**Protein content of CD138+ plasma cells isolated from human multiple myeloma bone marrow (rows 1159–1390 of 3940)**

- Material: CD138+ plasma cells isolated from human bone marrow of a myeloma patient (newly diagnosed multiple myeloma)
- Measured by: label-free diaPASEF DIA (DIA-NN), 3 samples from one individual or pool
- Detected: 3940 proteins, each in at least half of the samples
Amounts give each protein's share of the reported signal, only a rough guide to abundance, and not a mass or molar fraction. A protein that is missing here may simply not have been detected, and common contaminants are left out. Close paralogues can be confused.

| rank | gene | protein | share (%) |
| --- | --- | --- | --- |
| 1159 | FAM98A | Protein FAM98A | 0.015 |
| 1160 | NAA50 | N-alpha-acetyltransferase 50 | 0.015 |
| 1161 | HMOX1 | Heme oxygenase 1 | 0.015 |
| 1162 | ADA | Adenosine deaminase | 0.015 |
| 1163 | PPIF | Peptidyl-prolyl cis-trans isomerase F, mitochondrial | 0.015 |
| 1164 | ZC3HAV1 | Zinc finger CCCH-type antiviral protein 1 | 0.015 |
| 1165 | TMA16 | Translation machinery-associated protein 16 | 0.015 |
| 1166 | HSDL2 | Hydroxysteroid dehydrogenase-like protein 2 | 0.015 |
| 1167 | ALDH18A1 | Delta-1-pyrroline-5-carboxylate synthase | 0.015 |
| 1168 | MCCC1 | Methylcrotonoyl-CoA carboxylase subunit alpha, mitochondrial | 0.015 |
| 1169 | IFI30 | Gamma-interferon-inducible lysosomal thiol reductase | 0.015 |
| 1170 | SELENOF | Selenoprotein F | 0.015 |
| 1171 | NDUFS7 | NADH dehydrogenase [ubiquinone] iron-sulfur protein 7, mitochondrial | 0.015 |
| 1172 | CZIB | CXXC motif containing zinc binding protein | 0.015 |
| 1173 | XPNPEP1 | Xaa-Pro aminopeptidase 1 | 0.015 |
| 1174 | CAST | Calpastatin | 0.015 |
| 1175 | YIF1A | Protein YIF1A | 0.015 |
| 1176 | AKR1B1 | Aldo-keto reductase family 1 member B1 | 0.015 |
| 1177 | OPA1 | Dynamin-like GTPase OPA1, mitochondrial | 0.014 |
| 1178 | MRPL53 | Large ribosomal subunit protein mL53 | 0.014 |
| 1179 | ETFDH | Electron transfer flavoprotein-ubiquinone oxidoreductase, mitochondrial | 0.014 |
| 1180 | THRAP3 | Thyroid hormone receptor-associated protein 3 | 0.014 |
| 1181 | STAT1 | Signal transducer and activator of transcription 1-alpha/beta | 0.014 |
| 1182 | PSMD3 | 26S proteasome non-ATPase regulatory subunit 3 | 0.014 |
| 1183 | RBM14 | RNA-binding protein 14 | 0.014 |
| 1184 | PPIL1 | Peptidyl-prolyl cis-trans isomerase-like 1 | 0.014 |
| 1185 | NUDT19 | Acyl-coenzyme A diphosphatase NUDT19 | 0.014 |
| 1186 | PITRM1 | Presequence protease, mitochondrial | 0.014 |
| 1187 | PECAM1 | Platelet endothelial cell adhesion molecule | 0.014 |
| 1188 | NUTF2 | Nuclear transport factor 2 | 0.014 |
| 1189 | PSMC5 | 26S proteasome regulatory subunit 8 | 0.014 |
| 1190 | NUDT21 | Cleavage and polyadenylation specificity factor subunit 5 | 0.014 |
| 1191 | AP2A1 | AP-2 complex subunit alpha-1 | 0.014 |
| 1192 | CLPTM1 | Putative lipid scramblase CLPTM1 | 0.014 |
| 1193 | AP2A2 | AP-2 complex subunit alpha-2 | 0.014 |
| 1194 | RDH14 | Retinol dehydrogenase 14 | 0.014 |
| 1195 | AFG3L2 | Mitochondrial inner membrane m-AAA protease component AFG3L2 | 0.014 |
| 1196 | PSMD5 | 26S proteasome non-ATPase regulatory subunit 5 | 0.014 |
| 1197 | GAA | Lysosomal alpha-glucosidase | 0.014 |
| 1198 | DNASE2 | Deoxyribonuclease-2-alpha | 0.014 |
| 1199 | ABHD10 | Palmitoyl-protein thioesterase ABHD10, mitochondrial | 0.014 |
| 1200 | ATP6V1G1 | V-type proton ATPase subunit G 1 | 0.014 |
| 1201 | FABP3 | Fatty acid-binding protein, heart | 0.014 |
| 1202 | MRPS14 | Small ribosomal subunit protein uS14m | 0.014 |
| 1203 | MMGT1 | ER membrane protein complex subunit 5 | 0.014 |
| 1204 | RSL1D1 | Ribosomal L1 domain-containing protein 1 | 0.014 |
| 1205 | FAF2 | FAS-associated factor 2 | 0.014 |
| 1206 | MYBBP1A | Myb-binding protein 1A | 0.014 |
| 1207 | PRMT1 | Protein arginine N-methyltransferase 1 | 0.014 |
| 1208 | SELENOM | Selenoprotein M | 0.014 |
| 1209 | ACTR1A | Alpha-centractin | 0.014 |
| 1210 | DSTN | Destrin | 0.014 |
| 1211 | MMUT | Methylmalonyl-CoA mutase, mitochondrial | 0.014 |
| 1212 | PSMC2 | 26S proteasome regulatory subunit 7 | 0.014 |
| 1213 | EEF1E1 | Eukaryotic translation elongation factor 1 epsilon-1 | 0.014 |
| 1214 | SF3A3 | Splicing factor 3A subunit 3 | 0.014 |
| 1215 | CD48 | CD48 antigen | 0.014 |
| 1216 | COA4 | Cytochrome c oxidase assembly factor 4 homolog, mitochondrial | 0.014 |
| 1217 | NHERF1 | Na(+)/H(+) exchange regulatory cofactor NHE-RF1 | 0.014 |
| 1218 | STRAP | Serine-threonine kinase receptor-associated protein | 0.014 |
| 1219 | TACO1 | Translational activator of cytochrome c oxidase 1 | 0.014 |
| 1220 | MRPS6 | Small ribosomal subunit protein bS6m | 0.014 |
| 1221 | EIF2B3 | Translation initiation factor eIF2B subunit gamma | 0.014 |
| 1222 | ADH5 | Alcohol dehydrogenase class-3 | 0.014 |
| 1223 | GADD45GIP1 | Large ribosomal subunit protein mL64 | 0.014 |
| 1224 | U2SURP | U2 snRNP-associated SURP motif-containing protein | 0.014 |
| 1225 | YTHDF2 | YTH domain-containing family protein 2 | 0.014 |
| 1226 | DRG1 | Developmentally-regulated GTP-binding protein 1 | 0.014 |
| 1227 | IAH1 | Isoamyl acetate-hydrolyzing esterase 1 homolog | 0.014 |
| 1228 | SAE1 | SUMO-activating enzyme subunit 1 | 0.014 |
| 1229 | ABCF1 | ATP-binding cassette sub-family F member 1 | 0.014 |
| 1230 | ELANE | Neutrophil elastase | 0.014 |
| 1231 | CAPRIN1 | Caprin-1 | 0.014 |
| 1232 | OLA1 | Obg-like ATPase 1 | 0.014 |
| 1233 | CKB | Creatine kinase B-type | 0.014 |
| 1234 | SEC63 | Translocation protein SEC63 homolog | 0.014 |
| 1235 | ABCE1 | ATP-binding cassette sub-family E member 1 | 0.014 |
| 1236 | PNPO | Pyridoxine-5'-phosphate oxidase | 0.014 |
| 1237 | MPC2 | Mitochondrial pyruvate carrier 2 | 0.014 |
| 1238 | SLC35A4 | SLC35A4 upstream open reading frame protein | 0.014 |
| 1239 | EIF2B4 | Translation initiation factor eIF2B subunit delta | 0.014 |
| 1240 | MRPL32 | Large ribosomal subunit protein bL32m | 0.014 |
| 1241 | GFM1 | Elongation factor G, mitochondrial | 0.013 |
| 1242 | BASP1 | Brain acid soluble protein 1 | 0.013 |
| 1243 | RCC1 | Regulator of chromosome condensation | 0.013 |
| 1244 | HSP90B2P | Putative endoplasmin-like protein | 0.013 |
| 1245 | LY9 | T-lymphocyte surface antigen Ly-9 | 0.013 |
| 1246 | SNRPA1 | U2 small nuclear ribonucleoprotein A' | 0.013 |
| 1247 | PITPNB | Phosphatidylinositol transfer protein beta isoform | 0.013 |
| 1248 | IGHG4 | Immunoglobulin heavy constant gamma 4 | 0.013 |
| 1249 | ALDH6A1 | Methylmalonate-semialdehyde/malonate-semialdehyde dehydrogenase [acylating], mitochondrial | 0.013 |
| 1250 | MRPL49 | Large ribosomal subunit protein mL49 | 0.013 |
| 1251 | NDUFA10 | NADH dehydrogenase [ubiquinone] 1 alpha subcomplex subunit 10, mitochondrial | 0.013 |
| 1252 | GRB2 | Growth factor receptor-bound protein 2 | 0.013 |
| 1253 | GOLGA2 | Golgin subfamily A member 2 | 0.013 |
| 1254 | NDUFC2 | NADH dehydrogenase [ubiquinone] 1 subunit C2 | 0.013 |
| 1255 | CASP3 | Caspase-3 | 0.013 |
| 1256 | FXR1 | RNA-binding protein FXR1 | 0.013 |
| 1257 | IQGAP1 | Ras GTPase-activating-like protein IQGAP1 | 0.013 |
| 1258 | DYNC1H1 | Cytoplasmic dynein 1 heavy chain 1 | 0.013 |
| 1259 | POTEF | POTE ankyrin domain family member F | 0.013 |
| 1260 | MRPS27 | Small ribosomal subunit protein mS27 | 0.013 |
| 1261 | SRP54 | Signal recognition particle subunit SRP54 | 0.013 |
| 1262 | ACSL4 | Long-chain-fatty-acid--CoA ligase 4 | 0.013 |
| 1263 | YIPF5 | Protein YIPF5 | 0.013 |
| 1264 | TAGLN2 | Transgelin-2 | 0.013 |
| 1265 | CSNK2B | Casein kinase II subunit beta | 0.013 |
| 1266 | CHCHD7 | Coiled-coil-helix-coiled-coil-helix domain-containing protein 7 | 0.013 |
| 1267 | ZFAND1 | AN1-type zinc finger protein 1 | 0.013 |
| 1268 | FAM120A | Constitutive coactivator of PPAR-gamma-like protein 1 | 0.013 |
| 1269 | SELENOH | Selenoprotein H | 0.013 |
| 1270 | POLDIP2 | Polymerase delta-interacting protein 2 | 0.013 |
| 1271 | PGLS | 6-phosphogluconolactonase | 0.013 |
| 1272 | DNAJC19 | Mitochondrial import inner membrane translocase subunit TIM14 | 0.013 |
| 1273 | ARHGDIB | Rho GDP-dissociation inhibitor 2 | 0.013 |
| 1274 | COPS2 | COP9 signalosome complex subunit 2 | 0.013 |
| 1275 | PYGB | Glycogen phosphorylase, brain form | 0.013 |
| 1276 | CLIC4 | Chloride intracellular channel protein 4 | 0.013 |
| 1277 | HSPA6 | Heat shock 70 kDa protein 6 | 0.013 |
| 1278 | SMARCC2 | SWI/SNF complex subunit SMARCC2 | 0.013 |
| 1279 | SLC25A19 | Mitochondrial thiamine pyrophosphate carrier | 0.013 |
| 1280 | DDAH2 | Putative hydrolase DDAH2 | 0.013 |
| 1281 | ADPGK | ADP-dependent glucokinase | 0.013 |
| 1282 | MRPL40 | Large ribosomal subunit protein mL40 | 0.013 |
| 1283 | PRMT5 | Protein arginine N-methyltransferase 5 | 0.013 |
| 1284 | ENPP4 | Bis(5'-adenosyl)-triphosphatase ENPP4 | 0.013 |
| 1285 | LRRC47 | Leucine-rich repeat-containing protein 47 | 0.013 |
| 1286 | PFAS | Phosphoribosylformylglycinamidine synthase | 0.013 |
| 1287 | SNRNP200 | U5 small nuclear ribonucleoprotein 200 kDa helicase | 0.013 |
| 1288 | ANXA7 | Annexin A7 | 0.013 |
| 1289 | LSM14A | Protein LSM14 homolog A | 0.013 |
| 1290 | TIMM50 | Mitochondrial import inner membrane translocase subunit TIM50 | 0.013 |
| 1291 | PICALM | Phosphatidylinositol-binding clathrin assembly protein | 0.013 |
| 1292 | MRPL41 | Large ribosomal subunit protein mL41 | 0.013 |
| 1293 | HDHD3 | Haloacid dehalogenase-like hydrolase domain-containing protein 3 | 0.013 |
| 1294 | SMARCA2 | SWI/SNF-related matrix-associated actin-dependent regulator of chromatin subfamily A member 2 | 0.013 |
| 1295 | NAT10 | RNA cytidine acetyltransferase | 0.013 |
| 1296 | DPM1 | Dolichol-phosphate mannosyltransferase subunit 1 | 0.013 |
| 1297 | RNPEP | Aminopeptidase B | 0.013 |
| 1298 | GON7 | EKC/KEOPS complex subunit GON7 | 0.013 |
| 1299 | HERPUD1 | Homocysteine-responsive endoplasmic reticulum-resident ubiquitin-like domain member 1 protein | 0.013 |
| 1300 | CAD | Multifunctional protein CAD | 0.013 |
| 1301 | MRPL37 | Large ribosomal subunit protein mL37 | 0.013 |
| 1302 | PPM1G | Protein phosphatase 1G | 0.013 |
| 1303 | FHIT | Bis(5'-adenosyl)-triphosphatase | 0.013 |
| 1304 | SART1 | U4/U6.U5 tri-snRNP-associated protein 1 | 0.013 |
| 1305 | CAPN1 | Calpain-1 catalytic subunit | 0.013 |
| 1306 | LIN7C | Protein lin-7 homolog C | 0.013 |
| 1307 | SRP68 | Signal recognition particle subunit SRP68 | 0.013 |
| 1308 | PRKAR2B | cAMP-dependent protein kinase type II-beta regulatory subunit | 0.013 |
| 1309 | NUP62 | Nuclear pore glycoprotein p62 | 0.013 |
| 1310 | TCEA1 | Transcription elongation factor A protein 1 | 0.013 |
| 1311 | SBDS | Ribosome maturation protein SBDS | 0.013 |
| 1312 | PRKD2 | Serine/threonine-protein kinase D2 | 0.013 |
| 1313 | PPAT | Amidophosphoribosyltransferase | 0.013 |
| 1314 | FABP4 | Fatty acid-binding protein, adipocyte | 0.013 |
| 1315 | UBLCP1 | Ubiquitin-like domain-containing CTD phosphatase 1 | 0.013 |
| 1316 | PCBD1 | Pterin-4-alpha-carbinolamine dehydratase | 0.013 |
| 1317 | DNAJB1 | DnaJ homolog subfamily B member 1 | 0.013 |
| 1318 | CA2 | Carbonic anhydrase 2 | 0.013 |
| 1319 | TTC1 | Tetratricopeptide repeat protein 1 | 0.013 |
| 1320 | PDE12 | 2',5'-phosphodiesterase 12 | 0.013 |
| 1321 | DNAAF10 | Dynein axonemal assembly factor 10 | 0.013 |
| 1322 | PTRH2 | Peptidyl-tRNA hydrolase 2, mitochondrial | 0.013 |
| 1323 | NT5C3A | Cytosolic 5'-nucleotidase 3A | 0.013 |
| 1324 | CDC5L | Cell division cycle 5-like protein | 0.012 |
| 1325 | OXR1 | Oxidation resistance protein 1 | 0.012 |
| 1326 | RAB11B | Ras-related protein Rab-11B | 0.012 |
| 1327 | MRPL1 | Large ribosomal subunit protein uL1m | 0.012 |
| 1328 | PSMA4 | Proteasome subunit alpha type-4 | 0.012 |
| 1329 | SLC25A20 | Mitochondrial carnitine/acylcarnitine carrier protein | 0.012 |
| 1330 | MRE11 | Double-strand break repair protein MRE11 | 0.012 |
| 1331 | AKR7A2 | Aflatoxin B1 aldehyde reductase member 2 | 0.012 |
| 1332 | FAM114A2 | Protein FAM114A2 | 0.012 |
| 1333 | G3BP1 | Ras GTPase-activating protein-binding protein 1 | 0.012 |
| 1334 | MAN2A1 | Alpha-mannosidase 2 | 0.012 |
| 1335 | ST3GAL6 | Type 2 lactosamine alpha-2,3-sialyltransferase | 0.012 |
| 1336 | RBM8A | RNA-binding protein 8A | 0.012 |
| 1337 | UBA2 | SUMO-activating enzyme subunit 2 | 0.012 |
| 1338 | SAMM50 | Sorting and assembly machinery component 50 homolog | 0.012 |
| 1339 | EIF2AK2 | Interferon-induced, double-stranded RNA-activated protein kinase | 0.012 |
| 1340 | SART3 | Spliceosome associated factor 3, U4/U6 recycling protein | 0.012 |
| 1341 | MYEF2 | Myelin expression factor 2 | 0.012 |
| 1342 | SPATS2 | Spermatogenesis-associated serine-rich protein 2 | 0.012 |
| 1343 | SLC25A12 | Electrogenic aspartate/glutamate antiporter SLC25A12, mitochondrial | 0.012 |
| 1344 | MIA2 | Melanoma inhibitory activity protein 2 | 0.012 |
| 1345 | COX20 | Cytochrome c oxidase assembly protein COX20, mitochondrial | 0.012 |
| 1346 | TRA2A | Transformer-2 protein homolog alpha | 0.012 |
| 1347 | SNRPA | U1 small nuclear ribonucleoprotein A | 0.012 |
| 1348 | GPD1L | Glycerol-3-phosphate dehydrogenase 1-like protein | 0.012 |
| 1349 | NUP93 | Nuclear pore complex protein Nup93 | 0.012 |
| 1350 | PAK2 | Serine/threonine-protein kinase PAK 2 | 0.012 |
| 1351 | UQCR10 | Cytochrome b-c1 complex subunit 9 | 0.012 |
| 1352 | PAFAH1B1 | Platelet-activating factor acetylhydrolase IB subunit beta | 0.012 |
| 1353 | PSMD10 | 26S proteasome non-ATPase regulatory subunit 10 | 0.012 |
| 1354 | RAD23B | UV excision repair protein RAD23 homolog B | 0.012 |
| 1355 | METAP2 | Methionine aminopeptidase 2 | 0.012 |
| 1356 | SDC1 | Syndecan-1 | 0.012 |
| 1357 | DNAJA2 | DnaJ homolog subfamily A member 2 | 0.012 |
| 1358 | MAGOHB | Protein mago nashi homolog 2 | 0.012 |
| 1359 | HNRNPH3 | Heterogeneous nuclear ribonucleoprotein H3 | 0.012 |
| 1360 | PRKRA | Interferon-inducible double-stranded RNA-dependent protein kinase activator A | 0.012 |
| 1361 | CUL3 | Cullin-3 | 0.012 |
| 1362 | MCEE | Methylmalonyl-CoA epimerase, mitochondrial | 0.012 |
| 1363 | IMPA1 | Inositol monophosphatase 1 | 0.012 |
| 1364 | SRRT | Serrate RNA effector molecule homolog | 0.012 |
| 1365 | ATP6V1B2 | V-type proton ATPase subunit B, brain isoform | 0.012 |
| 1366 | PSMC1 | 26S proteasome regulatory subunit 4 | 0.012 |
| 1367 | ETFB | Electron transfer flavoprotein subunit beta | 0.012 |
| 1368 | OSTF1 | Osteoclast-stimulating factor 1 | 0.012 |
| 1369 | PPP2R2A | Serine/threonine-protein phosphatase 2A 55 kDa regulatory subunit B alpha isoform | 0.012 |
| 1370 | RAB5B | Ras-related protein Rab-5B | 0.012 |
| 1371 | COQ8A | Atypical kinase COQ8A, mitochondrial | 0.012 |
| 1372 | MPI | Mannose-6-phosphate isomerase | 0.012 |
| 1373 | SPTBN2 | Spectrin beta chain, non-erythrocytic 2 | 0.012 |
| 1374 | PEPD | Xaa-Pro dipeptidase | 0.012 |
| 1375 | PPFIBP2 | Liprin-beta-2 | 0.012 |
| 1376 | ARFIP1 | Arfaptin-1 | 0.012 |
| 1377 | PPP2CA | Serine/threonine-protein phosphatase 2A catalytic subunit alpha isoform | 0.012 |
| 1378 | AHCYL2 | Adenosylhomocysteinase 3 | 0.012 |
| 1379 | ZNF787 | Zinc finger protein 787 | 0.012 |
| 1380 | ARPC4 | Actin-related protein 2/3 complex subunit 4 | 0.012 |
| 1381 | MGAT2 | Alpha-1,6-mannosyl-glycoprotein 2-beta-N-acetylglucosaminyltransferase | 0.012 |
| 1382 | ANXA11 | Annexin A11 | 0.012 |
| 1383 | NUP50 | Nuclear pore complex protein Nup50 | 0.012 |
| 1384 | ADK | Adenosine kinase | 0.012 |
| 1385 | LSM7 | U6 snRNA-associated Sm-like protein LSm7 | 0.012 |
| 1386 | DPM3 | Dolichol-phosphate mannosyltransferase subunit 3 | 0.012 |
| 1387 | NOP2 | 28S rRNA (cytosine(4447)-C(5))-methyltransferase | 0.012 |
| 1388 | ARPC1A | Actin-related protein 2/3 complex subunit 1A | 0.012 |
| 1389 | RO60 | RNA-binding protein RO60 | 0.012 |
| 1390 | DMAC2L | ATP synthase subunit s, mitochondrial | 0.012 |